## CHLRE_01g020950v5 – Ribosome biogenesis regulatory protein in Chlamydomonas reinhardtii

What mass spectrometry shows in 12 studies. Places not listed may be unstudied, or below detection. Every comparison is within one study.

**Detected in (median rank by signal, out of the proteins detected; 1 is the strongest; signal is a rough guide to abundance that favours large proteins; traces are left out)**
- cultured cells | no. 1500 of 3200 (10 studies, middle half 1400 to 1700)

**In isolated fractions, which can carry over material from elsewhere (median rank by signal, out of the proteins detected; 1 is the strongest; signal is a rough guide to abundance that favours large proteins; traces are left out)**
- cultured cells, nucleus | no. 64 of 460 (1 study)
- cultured cells, membranes | no. 540 of 1800 (1 study)